Title: Proteins of the wild-type mouse hippocampus (1 to 401 of 4823)

Whole hippocampi were dissected from wild-type mice and their proteins measured by label-free data-independent acquisition mass spectrometry. These animals served as controls in a study of mice lacking Nrf2, a transcription factor that switches on antioxidant and detoxifying genes.

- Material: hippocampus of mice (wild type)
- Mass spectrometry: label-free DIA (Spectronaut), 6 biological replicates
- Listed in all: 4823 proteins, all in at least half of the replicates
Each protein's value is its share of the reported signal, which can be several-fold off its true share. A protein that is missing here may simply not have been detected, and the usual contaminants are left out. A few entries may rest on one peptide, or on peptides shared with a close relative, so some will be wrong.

- Atp5f1b | 27000 ppm
- Gapdh | 24000 ppm
- Atp5f1a | 21000 ppm
- Dpysl2 | 18000 ppm
- Cltc | 16000 ppm
- Mdh2 | 15000 ppm
- Nsf | 12000 ppm
- Hspa8 | 12000 ppm
- Atp1a3 | 11000 ppm
- Aco2 | 11000 ppm
- Ywhaz | 10000 ppm
- Ckb | 9600 ppm
- Got2 | 9200 ppm
- Atp1b1 | 8600 ppm
- Eno1 | 8400 ppm
- Tpi1 | 7100 ppm
- Mdh1 | 6800 ppm
- Got1 | 6400 ppm
- Glul | 5800 ppm
- Tuba4a | 5600 ppm
- Uchl1 | 4800 ppm
- Eno2 | 4800 ppm
- Hsp90ab1 | 4600 ppm
- Cs | 4600 ppm
- Dync1h1 | 4500 ppm
- Aldoc | 4500 ppm
- App | 4500 ppm
- Map2 | 4400 ppm
- Camk2a | 4300 ppm
- Pgk1 | 4300 ppm
- Map1a | 4200 ppm
- Slc25a4 | 4200 ppm
- Atp6v1b2 | 4200 ppm
- Ina | 4000 ppm
- Ywhae | 3900 ppm
- Gpi | 3900 ppm
- Pebp1 | 3900 ppm
- Nefl | 3800 ppm
- Pdha1 | 3800 ppm
- Atp1a1 | 3700 ppm
- H4c1 | 3500 ppm
- Prdx5 | 3500 ppm
- Hsp90aa1 | 3500 ppm
- Atp1a2 | 3500 ppm
- Uqcrc1 | 3400 ppm
- Ldhb | 3200 ppm
- Pgam1 | 3200 ppm
- Atp5po | 3200 ppm
- Mif | 3200 ppm
- Aldoa | 3200 ppm
- Ndufs1 | 3100 ppm
- Cntn1 | 3100 ppm
- Uqcrc2 | 3000 ppm
- Atp6v0a1 | 3000 ppm
- Prdx6 | 3000 ppm
- Nadk2 | 3000 ppm
- Pdhb | 3000 ppm
- Dlat | 2900 ppm
- Hspe1 | 2900 ppm
- Uba1 | 2700 ppm
- Nefm | 2700 ppm
- Gdi1 | 2700 ppm
- Syp | 2600 ppm
- Snca | 2600 ppm
- Napb | 2500 ppm
- Atp6v1e1 | 2500 ppm
- Calm1/Calm2/Calm3 | 2500 ppm
- Synj1 | 2500 ppm
- Ckmt1 | 2500 ppm
- Pkm | 2400 ppm
- Gstm1 | 2400 ppm
- Vcp | 2400 ppm
- Cox6c | 2400 ppm
- Cfl1 | 2400 ppm
- Thy1 | 2300 ppm
- Ywhag | 2300 ppm
- Pygb | 2300 ppm
- Slc25a3 | 2300 ppm
- Gnb1 | 2300 ppm
- Ap2a2 | 2200 ppm
- Ap2a1 | 2200 ppm
- Cox6b1 | 2200 ppm
- Map1b | 2100 ppm
- Tubb5 | 2100 ppm
- Hbb-b1 | 2100 ppm
- Atp5f1c | 2100 ppm
- Rab3a | 2100 ppm
- Vdac2 | 2100 ppm
- Crmp1 | 2100 ppm
- Cox5a | 2100 ppm
- Ppp2r1a | 2000 ppm
- Ap2b1 | 2000 ppm
- Gpd2 | 2000 ppm
- Hspd1 | 2000 ppm
- Stx1b | 2000 ppm
- Pacsin1 | 1900 ppm
- Ldha | 1900 ppm
- Tmsb4x | 1900 ppm
- Crym | 1900 ppm
- Slc25a5 | 1900 ppm
- Cox5b | 1900 ppm
- Prkcg | 1900 ppm
- Sod1 | 1900 ppm
- Syt1 | 1900 ppm
- Sh3gl2 | 1900 ppm
- Ywhah | 1800 ppm
- Ap2m1 | 1800 ppm
- Hspa9 | 1700 ppm
- Atp2b1 | 1700 ppm
- Hspa5 | 1700 ppm
- Bdh1 | 1700 ppm
- Sucla2 | 1700 ppm
- Tubb2a | 1700 ppm
- iRT | 1700 ppm
- Atp5pf | 1700 ppm
- Wdr1 | 1700 ppm
- Atp6v0d1 | 1700 ppm
- Fkbp1a | 1600 ppm
- Eef2 | 1600 ppm
- Syngap1 | 1600 ppm
- Septin7 | 1600 ppm
- Cox4i1 | 1600 ppm
- Dld | 1600 ppm
- Acat1 | 1600 ppm
- Actr2 | 1600 ppm
- Mapk1 | 1500 ppm
- Sdha | 1500 ppm
- Amph | 1500 ppm
- Bcan | 1500 ppm
- Basp1 | 1500 ppm
- Tubb3 | 1500 ppm
- Cpne6 | 1500 ppm
- Tkt | 1500 ppm
- Hspa4 | 1500 ppm
- Gpm6a | 1500 ppm
- Mtco2 | 1400 ppm
- Camk2b | 1400 ppm
- Gda | 1400 ppm
- Npepps | 1400 ppm
- Tagln3 | 1400 ppm
- Park7 | 1400 ppm
- Nfasc | 1400 ppm
- Tubb4a | 1400 ppm
- Actr3 | 1400 ppm
- Pfkm | 1400 ppm
- Dpysl3 | 1300 ppm
- Uqcrfs1 | 1300 ppm
- Sncb | 1300 ppm
- Ndufa4 | 1300 ppm
- Cct3 | 1300 ppm
- Atp6v1a | 1300 ppm
- Stip1 | 1300 ppm
- Dbi | 1300 ppm
- Pdia3 | 1300 ppm
- Cyc1 | 1300 ppm
- Ube2n | 1300 ppm
- Vsnl1 | 1300 ppm
- Atp6v1c1 | 1200 ppm
- Arpc1a | 1200 ppm
- Arhgdia | 1200 ppm
- Atp6v1h | 1200 ppm
- Slc25a12 | 1200 ppm
- Prdx2 | 1200 ppm
- Fasn | 1200 ppm
- Pfn1 | 1200 ppm
- Septin5 | 1200 ppm
- Hspa12a | 1100 ppm
- Ndufv1 | 1100 ppm
- Idh3g | 1100 ppm
- Suclg1 | 1100 ppm
- Snap91 | 1100 ppm
- Ncan | 1100 ppm
- Camkv | 1100 ppm
- Cbr1 | 1100 ppm
- Myo5a | 1100 ppm
- Rab15 | 1100 ppm
- Capza2 | 1100 ppm
- Cand1 | 1100 ppm
- Calr | 1100 ppm
- Cct8 | 1100 ppm
- Hsp90b1 | 1100 ppm
- Hnrnpu | 1100 ppm
- Phb1 | 1100 ppm
- Eef1a1 | 1100 ppm
- Fscn1 | 1000 ppm
- Sptbn1 | 1000 ppm
- Atp2b2 | 1000 ppm
- Pc | 1000 ppm
- Myh10 | 1000 ppm
- Vim | 1000 ppm
- Gng2 | 1000 ppm
- Clta | 1000 ppm
- Phgdh | 1000 ppm
- Hsph1 | 1000 ppm
- Sv2a | 1000 ppm
- Arpc2 | 1000 ppm
- Ca2 | 1000 ppm
- Atp5pd | 1000 ppm
- Idh3a | 1000 ppm
- Dmxl2 | 1000 ppm
- Gmpr | 990 ppm
- Tppp | 980 ppm
- Napa | 980 ppm
- Coro1a | 970 ppm
- Atp5mf | 970 ppm
- Prdx1 | 970 ppm
- Slc25a22 | 970 ppm
- Vdac3 | 970 ppm
- Uqcrb | 960 ppm
- Arpc3 | 950 ppm
- Fh | 940 ppm
- Gnb2 | 930 ppm
- Napg | 930 ppm
- Glud1 | 930 ppm
- Sod2 | 920 ppm
- Dpysl5 | 920 ppm
- Sfxn3 | 920 ppm
- Hpca | 920 ppm
- Sdhb | 910 ppm
- Ak1 | 910 ppm
- Syngr3 | 910 ppm
- Dctn2 | 900 ppm
- Cap1 | 890 ppm
- Atp6v1g2 | 890 ppm
- Anxa6 | 870 ppm
- Ptprz1 | 870 ppm
- Prdx3 | 870 ppm
- Slc17a7 | 860 ppm
- Arpc4 | 850 ppm
- Gatd3 | 840 ppm
- Cct4 | 820 ppm
- Hnrnpm | 820 ppm
- Dpysl4 | 820 ppm
- Usp5 | 820 ppm
- Actn1 | 810 ppm
- Baiap2 | 810 ppm
- Plp1 | 800 ppm
- Psap | 800 ppm
- Oxct1 | 800 ppm
- Rtn1 | 790 ppm
- Ndufs2 | 790 ppm
- Tpm3 | 790 ppm
- Otub1 | 790 ppm
- Atp5f1d | 780 ppm
- Gstp1 | 780 ppm
- Mog | 780 ppm
- Icam5 | 780 ppm
- Apoe | 780 ppm
- Map2k1 | 770 ppm
- Eef1g | 770 ppm
- Atp1b2 | 770 ppm
- Cct2 | 770 ppm
- Pgm1 | 760 ppm
- Acly | 750 ppm
- Snap25 | 740 ppm
- Pgm2l1 | 740 ppm
- Aldh2 | 740 ppm
- Phb2 | 730 ppm
- Ndufa10 | 730 ppm
- Nptn | 720 ppm
- Ndufs3 | 720 ppm
- Pfkl | 720 ppm
- Vamp2 | 710 ppm
- Cct5 | 710 ppm
- Ppp3cb | 710 ppm
- Rack1 | 710 ppm
- Aldh5a1 | 700 ppm
- Sv2b | 700 ppm
- Cttn | 690 ppm
- Ptk2b | 690 ppm
- Eef1a2 | 680 ppm
- Dstn | 680 ppm
- Cntnap1 | 670 ppm
- Ddah1 | 670 ppm
- Rab7a | 670 ppm
- Matr3 | 660 ppm
- Map6 | 660 ppm
- Gstm5 | 660 ppm
- Cap2 | 660 ppm
- Cnrip1 | 660 ppm
- Aldh1l1 | 650 ppm
- Akr1a1 | 650 ppm
- Slc25a11 | 650 ppm
- Syngr1 | 650 ppm
- Phyhip | 640 ppm
- Atp5pb | 640 ppm
- Atp6v1d | 640 ppm
- Ndufa8 | 630 ppm
- Akr1b1 | 620 ppm
- Mapre3 | 620 ppm
- Lsamp | 620 ppm
- Pabpc1 | 620 ppm
- Aldh6a1 | 610 ppm
- Tubb1 | 610 ppm
- Lrp1 | 610 ppm
- Vdac1 | 600 ppm
- Cplx2 | 600 ppm
- Cct7 | 600 ppm
- Hnrnpl | 590 ppm
- Fabp5 | 590 ppm
- Cisd1 | 590 ppm
- Nipsnap1 | 590 ppm
- Tomm70 | 570 ppm
- Flot1 | 570 ppm
- Pcsk1n | 570 ppm
- Rab14 | 560 ppm
- Hadha | 560 ppm
- Gprin1 | 560 ppm
- Rph3a | 560 ppm
- Qdpr | 550 ppm
- Vps35 | 550 ppm
- Rps3 | 550 ppm
- Pcp4 | 550 ppm
- Cotl1 | 550 ppm
- Dlg3 | 540 ppm
- Gria1 | 540 ppm
- Taldo1 | 540 ppm
- Pcbp1 | 540 ppm
- Rpsa | 530 ppm
- Ran | 530 ppm
- Dars1 | 530 ppm
- Igsf8 | 530 ppm
- Ndufa9 | 530 ppm
- Tf | 530 ppm
- Nefh | 530 ppm
- St13 | 530 ppm
- Gpd1 | 530 ppm
- Tln2 | 520 ppm
- Pdxp | 520 ppm
- Ap1b1 | 520 ppm
- Psma1 | 520 ppm
- Necap1 | 520 ppm
- Cadm2 | 520 ppm
- Ap2s1 | 520 ppm
- Dpp6 | 520 ppm
- Pi4ka | 520 ppm
- Nherf1 | 510 ppm
- Pdxk | 510 ppm
- Cyfip2 | 500 ppm
- Aars1 | 500 ppm
- Ppp1r7 | 500 ppm
- Rab2a | 500 ppm
- Atp2b4 | 500 ppm
- Ddb1 | 500 ppm
- Tubb2b | 490 ppm
- Etfb | 490 ppm
- Pdhx | 490 ppm
- Sfpq | 490 ppm
- Lasp1 | 490 ppm
- Hint1 | 490 ppm
- Kpnb1 | 490 ppm
- Plxnc1 | 480 ppm
- Myh9 | 480 ppm
- Atp5me | 480 ppm
- Itpka | 480 ppm
- H2bc7/H2bc14/H2bc3/… | 480 ppm
- Mapk3 | 480 ppm
- Cndp2 | 480 ppm
- Ahcyl1 | 480 ppm
- Mtch2 | 470 ppm
- Ndufv2 | 470 ppm
- Ctnnb1 | 470 ppm
- Gnaq | 470 ppm
- Coro1c | 460 ppm
- Idh2 | 460 ppm
- Ptges3 | 450 ppm
- Acsl6 | 450 ppm
- Etfa | 440 ppm
- Psat1 | 440 ppm
- Clic1 | 440 ppm
- Ap3b2 | 440 ppm
- Apoa1 | 440 ppm
- Kbtbd11 | 440 ppm
- Ppia | 430 ppm
- Lmnb1 | 430 ppm
- Vcl | 430 ppm
- Ndufb10 | 430 ppm
- Gphn | 420 ppm
- Echs1 | 420 ppm
- Ppm1e | 420 ppm
- Rps6ka2 | 420 ppm
- Ndufb9 | 420 ppm
- Ndufa13 | 420 ppm
- Ahcy | 420 ppm
- Actn4 | 420 ppm
- Stmn1 | 410 ppm
- Cpe | 410 ppm
- Skp1 | 410 ppm
- Ddx5 | 410 ppm
- Pdha2 | 410 ppm
- Omg | 410 ppm
- Hadhb | 410 ppm
- Sptb | 400 ppm
- Spr | 400 ppm
- Pafah1b2 | 400 ppm
- Ndufa6 | 400 ppm
- Cend1 | 400 ppm
- Wasf1 | 400 ppm
- Stx1a | 400 ppm
- Ndufa12 | 390 ppm
- Ahsa1 | 390 ppm

Energy metabolism dominates the top of the list, with mitochondrial ATP synthase subunits, glycolytic enzymes such as Gapdh, enolases and triosephosphate isomerase, and the neuronal Na+/K+-ATPase alpha-3 subunit. Neuronal structural proteins such as Dpysl2, Map2, alpha-internexin and neurofilament light are also prominent.